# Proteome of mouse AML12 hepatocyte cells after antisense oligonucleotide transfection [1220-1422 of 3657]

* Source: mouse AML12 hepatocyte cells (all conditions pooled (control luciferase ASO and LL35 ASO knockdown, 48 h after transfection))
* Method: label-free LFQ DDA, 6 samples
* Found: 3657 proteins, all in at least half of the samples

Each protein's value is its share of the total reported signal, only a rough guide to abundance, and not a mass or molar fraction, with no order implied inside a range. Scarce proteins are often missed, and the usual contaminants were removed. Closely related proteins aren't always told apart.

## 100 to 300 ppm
* Abhd14b Putative protein-lysine deacylase ABHD14B
* Acadm Medium-chain specific acyl-CoA dehydrogenase, mitochondrial
* Acsl4 Long-chain-fatty-acid--CoA ligase 4
* Afdn Afadin
* Akr1b7 Aldo-keto reductase family 1 member B7
* Aldh16a1 Aldehyde dehydrogenase family 16 member A1
* Anxa7 Annexin A7
* Ap2s1 AP-2 complex subunit sigma
* Arfip1 Arfaptin-1
* Arhgef1 Rho guanine nucleotide exchange factor 1
* Ate1 Arginyl-tRNA--protein transferase 1
* Atp6v0d1 V-type proton ATPase subunit d 1
* Atxn2l Ataxin-2-like protein
* Bag6 Large proline-rich protein BAG6
* Bcas2 Pre-mRNA-splicing factor SPF27
* Capn1 Calpain-1 catalytic subunit
* Capza1 F-actin-capping protein subunit alpha-1
* Casp8 Caspase-8
* Cavin2 Caveolae-associated protein 2
* Ccar2 Cell cycle and apoptosis regulator protein 2
* Ccdc124 Coiled-coil domain-containing protein 124
* Cd14 Monocyte differentiation antigen CD14
* Cd9 CD9 antigen
* Cdk4 Cyclin-dependent kinase 4
* Cdk6 Cyclin-dependent kinase 6
* Cnot1 CCR4-NOT transcription complex subunit 1
* Commd3 COMM domain-containing protein 3
* Commd6 COMM domain-containing protein 6
* Cope Coatomer subunit epsilon
* Cops2 COP9 signalosome complex subunit 2
* Cops3 COP9 signalosome complex subunit 3
* Coq6 Ubiquinone biosynthesis monooxygenase COQ6, mitochondrial
* Cox7a2 Cytochrome c oxidase subunit 7A2, mitochondrial
* Cpne1 Copine-1
* Cryab Alpha-crystallin B chain
* Csnk2a2 Casein kinase II subunit alpha'
* Csnk2b Casein kinase II subunit beta
* Cstf2 Cleavage stimulation factor subunit 2
* Ctsa Lysosomal protective protein
* Cul4b Cullin-4B
* Cyc1 Cytochrome c1, heme protein, mitochondrial
* Cyp20a1 Cytochrome P450 20A1
* Cyp2s1 Cytochrome P450 2S1
* Dcaf8 DDB1- and CUL4-associated factor 8
* Dcps m7GpppX diphosphatase
* Ddx23 Probable ATP-dependent RNA helicase DDX23
* Ddx42 ATP-dependent RNA helicase DDX42
* Decr1 2,4-dienoyl-CoA reductase [(3E)-enoyl-CoA-producing], mitochondrial
* Dhx36 ATP-dependent DNA/RNA helicase DHX36
* Dis3 Exosome complex exonuclease RRP44
* Dnmt1 DNA (cytosine-5)-methyltransferase 1
* Dtymk Thymidylate kinase
* Dusp3 Dual specificity protein phosphatase 3
* Dync1i2 Cytoplasmic dynein 1 intermediate chain 2
* Dynll1 Dynein light chain 1, cytoplasmic
* Edc4 Enhancer of mRNA-decapping protein 4
* Eif2a Eukaryotic translation initiation factor 2A
* Eml3 Echinoderm microtubule-associated protein-like 3
* Ergic1 Endoplasmic reticulum-Golgi intermediate compartment protein 1
* Erp29 Endoplasmic reticulum resident protein 29
* Erp44 Endoplasmic reticulum resident protein 44
* Fads1 Acyl-CoA (8-3)-desaturase
* Fam107b Protein FAM107B
* Fam98b Protein FAM98B
* Fkbp8 Peptidyl-prolyl cis-trans isomerase FKBP8
* Flii Protein flightless-1 homolog
* Galk1 Galactokinase
* Gfm1 Elongation factor G, mitochondrial
* Gls Glutaminase kidney isoform, mitochondrial
* Gnai3 Guanine nucleotide-binding protein G(i) subunit alpha-3
* Gnas Guanine nucleotide-binding protein G(s) subunit alpha isoforms short
* Gpt2 Alanine aminotransferase 2
* Gpx4 Phospholipid hydroperoxide glutathione peroxidase GPX4
* Gss Glutathione synthetase
* H2rsp HAI-2 related small peptide
* Hnrnph2 Heterogeneous nuclear ribonucleoprotein H2
* Hnrnpr Heterogeneous nuclear ribonucleoprotein Q
* Igf2bp1 Insulin-like growth factor 2 mRNA-binding protein 1
* Isoc1 Isochorismatase domain-containing protein 1
* Itpa Inosine triphosphate pyrophosphatase
* Itpr3 Inositol 1,4,5-trisphosphate-gated calcium channel ITPR3
* Kdsr 3-ketodihydrosphingosine reductase
* Klc2 Kinesin light chain 2
* Lmcd1 LIM and cysteine-rich domains protein 1
* Lsm14b Protein LSM14 homolog B
* Luc7l Putative RNA-binding protein Luc7-like 1
* Lyar Cell growth-regulating nucleolar protein
* Macrod1 ADP-ribose glycohydrolase MACROD1
* Magoh Protein mago nashi homolog
* Map1s Microtubule-associated protein 1S
* Map2k3 Dual specificity mitogen-activated protein kinase kinase 3
* Map6 Microtubule-associated protein 6
* Marchf5 E3 ubiquitin-protein ligase MARCHF5
* Mcts1 Malignant T-cell-amplified sequence 1
* Memo1 Protein MEMO1
* Mesd LRP chaperone MESD
* Mff Mitochondrial fission factor
* Mia2 Melanoma inhibitory activity protein 2
* Mki67 Proliferation marker protein Ki-67
* Mms19 MMS19 nucleotide excision repair protein homolog
* Mrpl12 Large ribosomal subunit protein bL12m
* Mtdh Protein LYRIC
* Mthfd1l Monofunctional C1-tetrahydrofolate synthase, mitochondrial
* Mtrex Exosome RNA helicase MTR4
* Naa50 N-alpha-acetyltransferase 50
* Nans N-acetylneuraminate-9-phosphate synthase
* Naxe NAD(P)H-hydrate epimerase
* Ncbp1 Nuclear cap-binding protein subunit 1
* Ndufs1 NADH-ubiquinone oxidoreductase 75 kDa subunit, mitochondrial
* Ndufs3 NADH dehydrogenase [ubiquinone] iron-sulfur protein 3, mitochondrial
* Ndufs4 NADH dehydrogenase [ubiquinone] iron-sulfur protein 4, mitochondrial
* Nfkb2 Nuclear factor NF-kappa-B p100 subunit
* Nsf Vesicle-fusing ATPase
* Nudcd2 NudC domain-containing protein 2
* Nup133 Nuclear pore complex protein Nup133
* Nup62 Nuclear pore glycoprotein p62
* Odf2l Protein BCAP
* Oxct1 Succinyl-CoA:3-ketoacid coenzyme A transferase 1, mitochondrial
* Oxr1 Oxidation resistance protein 1
* Pbdc1 Protein PBDC1
* Pdhb Pyruvate dehydrogenase E1 component subunit beta, mitochondrial
* Pdlim5 PDZ and LIM domain protein 5
* Pgp Glycerol-3-phosphate phosphatase
* Pih1d1 PIH1 domain-containing protein 1
* Pin4 Peptidyl-prolyl cis-trans isomerase NIMA-interacting 4
* Pitpnb Phosphatidylinositol transfer protein beta isoform
* Pklr Pyruvate kinase PKLR
* Plscr1 Phospholipid scramblase 1
* Poldip3 Polymerase delta-interacting protein 3
* Polr2g DNA-directed RNA polymerase II subunit RPB7
* Ppp1r7 Protein phosphatase 1 regulatory subunit 7
* Ppp2r2a Serine/threonine-protein phosphatase 2A 55 kDa regulatory subunit B alpha isoform
* Ppp2r5d Serine/threonine-protein phosphatase 2A 56 kDa regulatory subunit
* Prdm16 Histone-lysine N-methyltransferase PRDM16
* Prrc2c Protein PRRC2C
* Psip1 PC4 and SFRS1-interacting protein
* Psmb3 Proteasome subunit beta type-3
* Psmd12 26S proteasome non-ATPase regulatory subunit 12
* Psmf1 Proteasome inhibitor PI31 subunit
* Ptbp3 Polypyrimidine tract-binding protein 3
* Ptrh2 Peptidyl-tRNA hydrolase 2, mitochondrial
* Pxn Paxillin
* Pycr3 Pyrroline-5-carboxylate reductase 3
* Rab5c Ras-related protein Rab-5C
* Rbm47 RNA-binding protein 47
* Rbpms RNA-binding protein with multiple splicing
* Rcc1 Regulator of chromosome condensation
* Rdh10 Retinol dehydrogenase 10
* Rhog Rho-related GTP-binding protein RhoG
* Rnpep Aminopeptidase B
* Rpf2 Ribosome production factor 2 homolog
* Rps6ka4 Ribosomal protein S6 kinase alpha-4
* Scarb2 Lysosome membrane protein 2
* Sco2 Protein SCO2 homolog, mitochondrial
* Sdhc Succinate dehydrogenase cytochrome b560 subunit, mitochondrial
* Sec23ip SEC23-interacting protein
* Sf1 Splicing factor 1
* Sf3a1 Splicing factor 3A subunit 1
* Sf3b5 Splicing factor 3B subunit 5
* Sh3bgrl3 SH3 domain-binding glutamic acid-rich-like protein 3
* Slc25a10 Mitochondrial dicarboxylate carrier
* Smad2 Mothers against decapentaplegic homolog 2
* Smap1 Stromal membrane-associated protein 1
* Smc3 Structural maintenance of chromosomes protein 3
* Snca Alpha-synuclein
* Snrnp40 U5 small nuclear ribonucleoprotein 40 kDa protein
* Snrpa U1 small nuclear ribonucleoprotein A
* Snx1 Sorting nexin-1
* Snx3 Sorting nexin-3
* Sqstm1 Sequestosome-1
* Srp68 Signal recognition particle subunit SRP68
* Srsf10 Serine/arginine-rich splicing factor 10
* Srsf11 Serine and arginine-rich splicing factor 11
* Ssr4 Translocon-associated protein subunit delta
* Sugt1 Protein SGT1 homolog
* Tbl1x F-box-like/WD repeat-containing protein TBL1X
* Tcof1 Treacle protein
* Tfrc Transferrin receptor protein 1
* Timm44 Mitochondrial import inner membrane translocase subunit TIM44
* Tkfc Triokinase/FMN cyclase
* Tmem256 Transmembrane protein 256
* Tmem63a Mechanosensitive cation channel TMEM63A
* Tmx3 Protein disulfide-isomerase TMX3
* Tomm40 Mitochondrial import receptor subunit TOM40 homolog
* Top2b DNA topoisomerase 2-beta
* Tor1aip2 Torsin-1A-interacting protein 2
* Trmt61a tRNA (adenine(58)-N(1))-methyltransferase catalytic subunit TRMT61A
* Trnt1 CCA tRNA nucleotidyltransferase 1, mitochondrial
* Tsg101 Tumor susceptibility gene 101 protein
* Tst Thiosulfate sulfurtransferase
* Ube2h Ubiquitin-conjugating enzyme E2 H
* Ubqln1 Ubiquilin-1
* Ubr4 E3 ubiquitin-protein ligase UBR4
* Ubxn4 UBX domain-containing protein 4
* Ufc1 Ubiquitin-fold modifier-conjugating enzyme 1
* Uqcrh Cytochrome b-c1 complex subunit 6, mitochondrial
* Vbp1 Prefoldin subunit 3
* Wbp11 WW domain-binding protein 11
* Ybx3 Y-box-binding protein 3
* Ykt6 Synaptobrevin homolog YKT6
* Zc3h15 Zinc finger CCCH domain-containing protein 15
* Zc3h18 Zinc finger CCCH domain-containing protein 18
* Zng1 Zinc-regulated GTPase metalloprotein activator 1